## Persistent organic pollutants in human liver from adolescents with severe obesity

Liver samples were taken during bariatric surgery in adolescents with severe obesity. They were analysed by targeted gas chromatography with high-resolution mass spectrometry for a panel of lipophilic persistent organic pollutants: dioxins, organochlorine pesticides, PCBs and PBDE flame retardants. These environmental chemicals accumulate in fatty tissues and can act as endocrine and metabolic disruptors.

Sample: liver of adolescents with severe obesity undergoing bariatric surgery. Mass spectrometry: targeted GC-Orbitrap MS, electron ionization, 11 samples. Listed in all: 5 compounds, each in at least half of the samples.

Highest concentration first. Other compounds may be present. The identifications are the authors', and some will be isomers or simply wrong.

1. PBDE 154
2. p,p'-DDE
3. PBDE 47; seen in 6 of 11
4. Hexachlorobenzene; seen in 10 of 11
5. PCB 28; seen in 10 of 11

PBDE 154 is spread fairly evenly across liver and fat, whereas most other compounds on the panel concentrate in fat. Fewer compounds reached quantifiable levels in liver than in adipose tissue.